## Os02g0102900 60 kDa chaperonin beta subunit, Oryza sativa

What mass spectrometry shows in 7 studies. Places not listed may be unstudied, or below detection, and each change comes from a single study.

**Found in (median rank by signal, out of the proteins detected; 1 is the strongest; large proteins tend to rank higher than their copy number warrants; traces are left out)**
cultured cells; #91 of 1900 (1 study)
seed; #360 of 6000 (1 study)
leaf; #560 of 7700 (4 studies, 120 to 5100)
shoot; #1200 of 4300 (1 study)
shoot (Oryza sativa with Rhizoctonia solani); #1500 of 4300 (1 study)
seedling; #1700 of 4200 (1 study)

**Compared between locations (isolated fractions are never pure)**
Oryza sativa; seed vs leaf: 2.3-fold higher (n=3)